Title: SH3GLB2 (SH3 domain containing GRB2 like, endophilin B2) in Sus scrofa

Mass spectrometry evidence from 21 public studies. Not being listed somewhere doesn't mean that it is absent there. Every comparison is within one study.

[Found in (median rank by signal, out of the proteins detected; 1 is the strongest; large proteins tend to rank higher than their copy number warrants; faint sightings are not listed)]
  cerebral cortex: #290 of 4600 (1 study)
  caudate nucleus: #410 of 5100 (1 study)
  pituitary gland: #780 of 6400 (1 study)
  skeletal muscle: #670 of 3000 (1 study)
  lung: #880 of 4600 (1 study)
  pancreatic ductal organoids: #1600 of 8300 (1 study)
  duodenum: #1100 of 3500 (1 study)
  lung: #1300 of 4200 (2 studies, 1100 to 1600)
  right ventricle: #1500 of 5000 (1 study)
  lung lower lobe: #1200 of 3200 (1 study)
  cecum: #1300 of 3500 (1 study)
  distal colon: #1300 of 3200 (1 study)
  left ventricle: #1700 of 5000 (1 study)
  lung upper lobe: #1300 of 2900 (1 study)
  left atrium: #1800 of 5200 (1 study)
  stomach pylorus: #1400 of 3000 (1 study)
  anterior pituitary cells: #2000 of 6400 (1 study)
  right atrium: #1800 of 5200 (1 study)
  liver: #1600 of 3700 (2 studies, 1100 to 2100)
  pancreas: #2300 of 6500 (2 studies, 2200 to 2300)
  kidney: #1600 of 3300 (1 study)
  peripheral blood mononuclear cells: #1500 of 2800 (1 study)
  endometrium: #2200 of 5100 (1 study)
  proximal colon: #1900 of 3500 (1 study)
  stomach fundus: #1600 of 2400 (1 study)
  ileum: #1900 of 3300 (1 study)
  granulosa cells: #1900 of 3100 (1 study)
  airway leukocytes: #1600 of 2400 (1 study)
  heart left ventricle: #2000 of 3500 (1 study)
  longissimus dorsi muscle: #2500 of 5100 (1 study)
  jejunum: #2200 of 3500 (1 study)